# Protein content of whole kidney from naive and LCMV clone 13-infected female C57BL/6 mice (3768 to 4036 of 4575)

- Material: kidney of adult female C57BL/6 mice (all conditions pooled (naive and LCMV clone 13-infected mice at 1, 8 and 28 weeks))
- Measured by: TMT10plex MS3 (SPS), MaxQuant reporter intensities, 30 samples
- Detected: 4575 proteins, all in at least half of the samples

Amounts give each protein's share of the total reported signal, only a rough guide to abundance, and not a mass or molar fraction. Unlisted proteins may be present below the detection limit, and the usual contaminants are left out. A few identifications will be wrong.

Rictor (Rapamycin-insensitive companion of mTOR): 4.8 ppm; Cyp2d9 (Cytochrome P450 2D9): 4.8 ppm; Wwox (WW domain-containing oxidoreductase): 4.8 ppm; Mul1 (Mitochondrial ubiquitin ligase activator of NFKB 1): 4.8 ppm; Ca5a (Carbonic anhydrase 5A, mitochondrial): 4.8 ppm; Cpsf3 (Cleavage and polyadenylation specificity factor subunit 3): 4.8 ppm; Myef2 (Myelin expression factor 2): 4.8 ppm; Exosc10 (Exosome complex component 10): 4.8 ppm; P01636 (Ig kappa chain V-V region MOPC 149): 4.8 ppm; Lig3 (DNA ligase 3): 4.8 ppm; Foxred1 (FAD-dependent oxidoreductase domain-containing protein 1): 4.8 ppm; Pafah1b2 (Platelet-activating factor acetylhydrolase IB subunit alpha2): 4.8 ppm; Necap1 (Adaptin ear-binding coat-associated protein 1): 4.8 ppm; Tmx4 (Thioredoxin-related transmembrane protein 4): 4.8 ppm; Abcb1b (ATP-dependent translocase ABCB1): 4.8 ppm; Mrpl38 (Large ribosomal subunit protein mL38): 4.7 ppm; Tspan14 (Tetraspanin-14): 4.7 ppm; Cdh5 (Cadherin-5): 4.7 ppm; Nras (GTPase NRas): 4.7 ppm; Rnaseh2b (Ribonuclease H2 subunit B): 4.7 ppm; Adgrf5 (Adhesion G protein-coupled receptor F5): 4.7 ppm; Coa5 (Cytochrome c oxidase assembly factor 5): 4.7 ppm; Mtmr6 (Phosphatidylinositol-3,5-bisphosphate 3-phosphatase MTMR6): 4.7 ppm; Brap (BRCA1-associated protein): 4.7 ppm; Plscr4 (Phospholipid scramblase 4): 4.7 ppm; Tor1aip2 (Torsin-1A-interacting protein 2): 4.7 ppm; Ric8a (Chaperone Ric-8A): 4.7 ppm; Ciao3 (Cytosolic iron-sulfur assembly component 3): 4.6 ppm; Thoc6 (THO complex subunit 6 homolog): 4.6 ppm; Hcls1 (Hematopoietic lineage cell-specific protein): 4.6 ppm.
Hspa13 (Heat shock 70 kDa protein 13): 4.6 ppm; Eva1b (Protein eva-1 homolog B): 4.6 ppm; Nup35 (Nucleoporin NUP35): 4.6 ppm; Sbf1 (Myotubularin-related protein 5): 4.6 ppm; Dennd3 (DENN domain-containing protein 3): 4.6 ppm; Cldn7 (Claudin-7): 4.6 ppm; Slc14a2 (Urea transporter 2): 4.6 ppm; Pes1 (Pescadillo homolog): 4.6 ppm; Exosc6 (Exosome complex component MTR3): 4.6 ppm; Clcn7 (H(+)/Cl(-) exchange transporter 7): 4.6 ppm; C8a (Complement component C8 alpha chain): 4.6 ppm; Polr2c (DNA-directed RNA polymerase II subunit RPB3): 4.6 ppm; Relch (RAB11-binding protein RELCH): 4.6 ppm; Tmem43 (Transmembrane protein 43): 4.6 ppm; Kank3 (KN motif and ankyrin repeat domain-containing protein 3): 4.6 ppm; Thumpd3 (tRNA (guanine(6)-N(2))-methyltransferase THUMP3): 4.6 ppm; Selenos (Selenoprotein S): 4.6 ppm; Mtmr9 (Myotubularin-related protein 9): 4.6 ppm; Exosc9 (Exosome complex component RRP45): 4.6 ppm; Lsm12 (Protein LSM12): 4.5 ppm; Tmed5 (Transmembrane emp24 domain-containing protein 5): 4.5 ppm; Rab19 (Ras-related protein Rab-19): 4.5 ppm; Rabep1 (Rab GTPase-binding effector protein 1): 4.5 ppm; C4bpa (C4b-binding protein): 4.5 ppm; Arfip2 (Arfaptin-2): 4.5 ppm; Arid1b (AT-rich interactive domain-containing protein 1B): 4.5 ppm; Zpr1 (Zinc finger protein ZPR1): 4.5 ppm; Ergic3 (Endoplasmic reticulum-Golgi intermediate compartment protein 3): 4.5 ppm; Eif2d (Eukaryotic translation initiation factor 2D): 4.5 ppm; Unc119b (Protein unc-119 homolog B): 4.5 ppm.
Nudt2 (Bis(5'-nucleosyl)-tetraphosphatase [asymmetrical]): 4.5 ppm; Tbc1d8b (TBC1 domain family member 8B): 4.5 ppm; Elovl7 (Very long chain fatty acid elongase 7): 4.5 ppm; Ldlrap1 (Low density lipoprotein receptor adapter protein 1): 4.5 ppm; Gale (UDP-glucose 4-epimerase): 4.5 ppm; Atp9b (Probable phospholipid-transporting ATPase IIB): 4.5 ppm; Agfg2 (Arf-GAP domain and FG repeat-containing protein 2): 4.5 ppm; Dpm3 (Dolichol-phosphate mannosyltransferase subunit 3): 4.4 ppm; Srrm2 (Serine/arginine repetitive matrix protein 2): 4.4 ppm; Stk4 (Serine/threonine-protein kinase 4): 4.4 ppm; Txlna (Alpha-taxilin): 4.4 ppm; Abca9 (ATP-binding cassette sub-family A member 9): 4.4 ppm; Smad3 (Mothers against decapentaplegic homolog 3): 4.4 ppm; Ctnnbl1 (Beta-catenin-like protein 1): 4.4 ppm; Lamtor3 (Ragulator complex protein LAMTOR3): 4.4 ppm; Cog7 (Conserved oligomeric Golgi complex subunit 7): 4.4 ppm; Rprd2 (Regulation of nuclear pre-mRNA domain-containing protein 2): 4.4 ppm; Tomm40l (Mitochondrial import receptor subunit TOM40B): 4.4 ppm; Septin6 (Septin-6): 4.4 ppm; Tor1a (Torsin-1A): 4.4 ppm; Slc2a4 (Solute carrier family 2, facilitated glucose transporter member 4): 4.4 ppm; Dhx29 (ATP-dependent RNA helicase DHX29): 4.4 ppm; Mocs3 (Adenylyltransferase and sulfurtransferase MOCS3): 4.4 ppm; Gnmt (Glycine N-methyltransferase): 4.3 ppm; Armt1 (Damage-control phosphatase ARMT1): 4.3 ppm; Fam210b (Protein FAM210B, mitochondrial): 4.3 ppm; Ints3 (Integrator complex subunit 3): 4.3 ppm; Agpat2 (1-acyl-sn-glycerol-3-phosphate acyltransferase beta): 4.3 ppm; Surf6 (Surfeit locus protein 6): 4.3 ppm; Slc22a22 (Solute carrier family 22 member 22): 4.3 ppm.
Kif16b (Kinesin-like protein KIF16B): 4.3 ppm; Itgb5 (Integrin beta-5): 4.3 ppm; Zc3h14 (Zinc finger CCCH domain-containing protein 14): 4.3 ppm; Tdrkh (Tudor and KH domain-containing protein): 4.3 ppm; Atxn2l (Ataxin-2-like protein): 4.3 ppm; Chuk (Inhibitor of nuclear factor kappa-B kinase subunit alpha): 4.3 ppm; Rcbtb2 (RCC1 and BTB domain-containing protein 2): 4.3 ppm; Aldh1a2 (Retinal dehydrogenase 2): 4.3 ppm; Commd1 (COMM domain-containing protein 1): 4.3 ppm; Mocos (Molybdenum cofactor sulfurase): 4.3 ppm; Nup88 (Nuclear pore complex protein Nup88): 4.2 ppm; Frmd8 (FERM domain-containing protein 8): 4.2 ppm; Ppp4c (Serine/threonine-protein phosphatase 4 catalytic subunit): 4.2 ppm; Lmf2 (Lipase maturation factor 2): 4.2 ppm; Exosc8 (Exosome complex component RRP43): 4.2 ppm; Ube3c (Ubiquitin-protein ligase E3C): 4.2 ppm; Pcmtd1 (Protein-L-isoaspartate O-methyltransferase domain-containing protein 1): 4.2 ppm; Zfr (Zinc finger RNA-binding protein): 4.2 ppm; Dguok (Deoxyguanosine kinase, mitochondrial): 4.2 ppm; Tsr2 (Pre-rRNA-processing protein TSR2 homolog): 4.2 ppm; Prkar2b (cAMP-dependent protein kinase type II-beta regulatory subunit): 4.2 ppm; Galt (Galactose-1-phosphate uridylyltransferase): 4.2 ppm; Cc2d1b (Coiled-coil and C2 domain-containing protein 1B): 4.1 ppm; Slc12a2 (Solute carrier family 12 member 2): 4.1 ppm; Slc25a23 (Mitochondrial adenyl nucleotide antiporter SLC25A23): 4.1 ppm; Optn (Optineurin): 4.1 ppm; Plin4 (Perilipin-4): 4.1 ppm; Thnsl1 (Threonine synthase-like 1): 4.1 ppm; Fam20b (Glycosaminoglycan xylosylkinase): 4.1 ppm; Arpin (Arpin): 4.1 ppm.
Ralgapa2 (Ral GTPase-activating protein subunit alpha-2): 4.1 ppm; Ncam1 (Neural cell adhesion molecule 1): 4.1 ppm; Vps28 (Vacuolar protein sorting-associated protein 28 homolog): 4.1 ppm; Exosc2 (Exosome complex component RRP4): 4.1 ppm; Polr2h (DNA-directed RNA polymerases I, II, and III subunit RPABC3): 4.1 ppm; Arhgap12 (Rho GTPase-activating protein 12): 4.1 ppm; Ocln (Occludin): 4.1 ppm; Smtn (Smoothelin): 4.1 ppm; Atg4b (Cysteine protease ATG4B): 4.1 ppm; Rab27a (Ras-related protein Rab-27A): 4 ppm; Lgalsl (Galectin-related protein): 4 ppm; Ttc39c (Tetratricopeptide repeat protein 39C): 4 ppm; Bcas2 (Pre-mRNA-splicing factor SPF27): 4 ppm; Gtf3c4 (General transcription factor 3C polypeptide 4): 4 ppm; Ap3s1 (AP-3 complex subunit sigma-1): 4 ppm; Ntpcr (Cancer-related nucleoside-triphosphatase homolog): 4 ppm; Map3k5 (Mitogen-activated protein kinase kinase kinase 5): 4 ppm; Akap10 (A-kinase anchor protein 10, mitochondrial): 4 ppm; H2-Q10 (H-2 class I histocompatibility antigen, Q10 alpha chain): 4 ppm; Fxr2 (RNA-binding protein FXR2): 4 ppm; Zfand6 (AN1-type zinc finger protein 6): 4 ppm; Nox4 (NADPH oxidase 4): 4 ppm; Hmgn1 (Non-histone chromosomal protein HMG-14): 4 ppm; Fcgr2 (Low affinity immunoglobulin gamma Fc region receptor II): 4 ppm; Trappc1 (Trafficking protein particle complex subunit 1): 4 ppm; Spryd7 (SPRY domain-containing protein 7): 4 ppm; Znrf2 (E3 ubiquitin-protein ligase ZNRF2): 4 ppm; Triobp (TRIO and F-actin-binding protein): 4 ppm; Shtn1 (Shootin-1): 4 ppm; Fgd4 (FYVE, RhoGEF and PH domain-containing protein 4): 4 ppm.
Stat6 (Signal transducer and transcription activator 6): 3.9 ppm; Ppp1r12c (Protein phosphatase 1 regulatory subunit 12C): 3.9 ppm; Rbm27/Rbm26 (RNA-binding protein 27): 3.9 ppm; Daam2 (Disheveled-associated activator of morphogenesis 2): 3.9 ppm; Os9 (Protein OS-9): 3.9 ppm; Mtfp1 (Mitochondrial fission process protein 1): 3.9 ppm; Tprg1l (Tumor protein p63-regulated gene 1-like protein): 3.9 ppm; Tnpo2 (Transportin-2): 3.9 ppm; Cpeb4 (Cytoplasmic polyadenylation element-binding protein 4): 3.9 ppm; Lmtk2 (Serine/threonine-protein kinase LMTK2): 3.9 ppm; Yipf3 (Protein YIPF3): 3.9 ppm; Nbea (Neurobeachin): 3.9 ppm; Tp53rkb (EKC/KEOPS complex subunit Tp53rkb): 3.9 ppm; Caskin2/Lsm7 (Caskin-2): 3.9 ppm; Mt2 (Metallothionein-2): 3.9 ppm; Ubp1 (Upstream-binding protein 1): 3.9 ppm; Sqstm1 (Sequestosome-1): 3.9 ppm; Irf3 (Interferon regulatory factor 3): 3.9 ppm; Scrn1 (Secernin-1): 3.9 ppm; Sgpp1 (Sphingosine-1-phosphate phosphatase 1): 3.9 ppm; Mndal (Myeloid cell nuclear differentiation antigen-like protein): 3.9 ppm; Fuom (Fucose mutarotase): 3.9 ppm; Sowahc (Ankyrin repeat domain-containing protein SOWAHC): 3.8 ppm; Pex10 (Peroxisome biogenesis factor 10): 3.8 ppm; Slc6a8 (Sodium- and chloride-dependent creatine transporter 1): 3.8 ppm; Gchfr (GTP cyclohydrolase 1 feedback regulatory protein): 3.8 ppm; Kl (Klotho): 3.8 ppm; Fmn1 (Formin-1): 3.8 ppm; Apod (Apolipoprotein D): 3.8 ppm; Bco2 (Carotenoid-cleaving dioxygenase, mitochondrial): 3.8 ppm.
Qsox1 (Sulfhydryl oxidase 1): 3.8 ppm; Arid1a (AT-rich interactive domain-containing protein 1A): 3.8 ppm; Chmp6 (Charged multivesicular body protein 6): 3.8 ppm; Tdrd3 (Tudor domain-containing protein 3): 3.8 ppm; Il1rap (Interleukin-1 receptor accessory protein): 3.8 ppm; Pbrm1 (Protein polybromo-1): 3.8 ppm; Crnkl1 (Crooked neck-like protein 1): 3.7 ppm; Usp8 (Ubiquitin carboxyl-terminal hydrolase 8): 3.7 ppm; Cybc1 (Cytochrome b-245 chaperone 1): 3.7 ppm; Pald1 (Paladin): 3.7 ppm; Tgfb1i1 (Transforming growth factor beta-1-induced transcript 1 protein): 3.7 ppm; Mtfr1l (Mitochondrial fission regulator 1-like): 3.7 ppm; Dgat1 (Diacylglycerol O-acyltransferase 1): 3.7 ppm; Synrg (Synergin gamma): 3.7 ppm; Cd5l (CD5 antigen-like): 3.7 ppm; Cd59a (CD59A glycoprotein): 3.7 ppm; Ifi211/Ifi205a (Interferon-activable protein 211): 3.7 ppm; Spg21 (Maspardin): 3.7 ppm; Gucy1a1 (Guanylate cyclase soluble subunit alpha-1): 3.7 ppm; Ift22 (Intraflagellar transport protein 22 homolog): 3.7 ppm; Saraf (Store-operated calcium entry-associated regulatory factor): 3.7 ppm; Smpd1 (Sphingomyelin phosphodiesterase): 3.7 ppm; Pnkd (Probable thioesterase PNKD): 3.7 ppm; Plekho2 (Pleckstrin homology domain-containing family O member 2): 3.6 ppm; Cd34 (Hematopoietic progenitor cell antigen CD34): 3.6 ppm; Sipa1l1 (Signal-induced proliferation-associated 1-like protein 1): 3.6 ppm; Tacc1 (Transforming acidic coiled-coil-containing protein 1): 3.6 ppm; Camp (Cathelicidin antimicrobial peptide): 3.6 ppm; Jchain (Immunoglobulin J chain): 3.6 ppm; Hikeshi (Protein Hikeshi): 3.6 ppm.
Lipt1 (Lipoyl amidotransferase LIPT1, mitochondrial): 3.6 ppm; Ngp (Neutrophilic granule protein): 3.6 ppm; Trim21 (E3 ubiquitin-protein ligase TRIM21): 3.6 ppm; Dip2a (Disco-interacting protein 2 homolog A): 3.6 ppm; Usp2 (Ubiquitin carboxyl-terminal hydrolase 2): 3.6 ppm; Iqsec1 (IQ motif and SEC7 domain-containing protein 1): 3.5 ppm; Srgap2 (SLIT-ROBO Rho GTPase-activating protein 2): 3.5 ppm; Ncbp2 (Nuclear cap-binding protein subunit 2): 3.5 ppm; Nup188 (Nucleoporin NUP188): 3.5 ppm; Esrp1 (Epithelial splicing regulatory protein 1): 3.5 ppm; Prkg1 (cGMP-dependent protein kinase 1): 3.5 ppm; Drap1 (Dr1-associated corepressor): 3.5 ppm; Fen1 (Flap endonuclease 1): 3.5 ppm; Rnf123 (E3 ubiquitin-protein ligase RNF123): 3.5 ppm; Mapre3 (Microtubule-associated protein RP/EB family member 3): 3.5 ppm; Mapda (N6-Methyl-AMP deaminase): 3.5 ppm; Pam16 (Mitochondrial import inner membrane translocase subunit TIM16): 3.5 ppm; Grb7 (Growth factor receptor-bound protein 7): 3.5 ppm; Slc19a1 (Reduced folate transporter): 3.5 ppm; Nudt8 (Mitochondrial coenzyme A diphosphatase NUDT8): 3.5 ppm; Magi1 (Membrane-associated guanylate kinase, WW and PDZ domain-containing protein 1): 3.5 ppm; Cdc16 (Cell division cycle protein 16 homolog): 3.5 ppm; Cyth2 (Cytohesin-2): 3.5 ppm; Itga8 (Integrin alpha-8): 3.5 ppm; Hax1 (HCLS1-associated protein X-1): 3.5 ppm; Pde8a (High affinity cAMP-specific and IBMX-insensitive 3',5'-cyclic phosphodiesterase 8A): 3.5 ppm; Ltf (Lactotransferrin): 3.5 ppm; Dcaf11 (DDB1- and CUL4-associated factor 11): 3.5 ppm; Kifbp (KIF-binding protein): 3.5 ppm; Ctso (Cathepsin O): 3.5 ppm.
Asap1 (Arf-GAP with SH3 domain, ANK repeat and PH domain-containing protein 1): 3.5 ppm; Raver1 (Ribonucleoprotein PTB-binding 1): 3.5 ppm; Stx6 (Syntaxin-6): 3.5 ppm; Camsap3 (Calmodulin-regulated spectrin-associated protein 3): 3.5 ppm; Maf1 (Repressor of RNA polymerase III transcription MAF1 homolog): 3.5 ppm; Shroom4 (Protein Shroom4): 3.4 ppm; Abcd4 (Lysosomal cobalamin transporter ABCD4): 3.4 ppm; Mars2 (Methionine--tRNA ligase, mitochondrial): 3.4 ppm; Ppp1r12b (Protein phosphatase 1 regulatory subunit 12B): 3.4 ppm; Chmp1a (Charged multivesicular body protein 1a): 3.4 ppm; C2 (Complement C2): 3.4 ppm; Rpap3 (RNA polymerase II-associated protein 3): 3.4 ppm; Nadk (NAD kinase): 3.4 ppm; Dlgap4 (Disks large-associated protein 4): 3.4 ppm; Ptk7 (Inactive tyrosine-protein kinase 7): 3.4 ppm; Cstf2/Cstf2t (Cleavage stimulation factor subunit 2): 3.4 ppm; Timp3 (Metalloproteinase inhibitor 3): 3.4 ppm; Ccdc12 (Coiled-coil domain-containing protein 12): 3.4 ppm; Ciao2b (Cytosolic iron-sulfur assembly component 2B): 3.4 ppm; Rusf1 (RUS family member 1): 3.4 ppm; Elmod2 (ELMO domain-containing protein 2): 3.3 ppm; Mbd2 (Methyl-CpG-binding domain protein 2): 3.3 ppm; Ankrd44 (Serine/threonine-protein phosphatase 6 regulatory ankyrin repeat subunit B): 3.3 ppm; Rela (Transcription factor p65): 3.3 ppm; Rpia (Ribose-5-phosphate isomerase): 3.3 ppm; Fmo5 (Flavin-containing monooxygenase 5): 3.3 ppm; Nat10 (RNA cytidine acetyltransferase): 3.3 ppm; Las1l (Ribosomal biogenesis protein LAS1L): 3.3 ppm; Pcid2 (PCI domain-containing protein 2): 3.3 ppm.